AMPD2, AMP deaminase in Macaca fascicularis

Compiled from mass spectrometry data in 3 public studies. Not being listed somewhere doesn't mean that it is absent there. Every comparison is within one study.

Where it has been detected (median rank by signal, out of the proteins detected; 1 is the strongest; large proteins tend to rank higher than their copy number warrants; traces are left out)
* spinal cord  #1300 of 5200 (1 study)
* liver  #1400 of 4300 (1 study)
* cerebral cortex  #1900 of 5300 (1 study)

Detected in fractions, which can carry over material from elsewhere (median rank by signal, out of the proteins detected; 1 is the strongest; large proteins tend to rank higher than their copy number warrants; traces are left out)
* cerebral cortex, synaptosomes  #2100 of 7900 (1 study)